== Gallus gallus SEPHS1 (Selenide, water dikinase 1) ==

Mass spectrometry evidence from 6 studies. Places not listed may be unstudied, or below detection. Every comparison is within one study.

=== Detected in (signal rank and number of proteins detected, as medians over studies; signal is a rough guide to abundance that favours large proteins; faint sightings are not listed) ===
  DT40 cells — rank 1200 of 5100 (2 studies, 1100 to 1300)
  liver — rank 1300 of 5300 (1 study)
  embryonic fibroblasts — rank 930 of 2300 (1 study)
  brain — rank 1700 of 6300 (1 study)
  skeletal muscle — rank 710 of 1000 (1 study)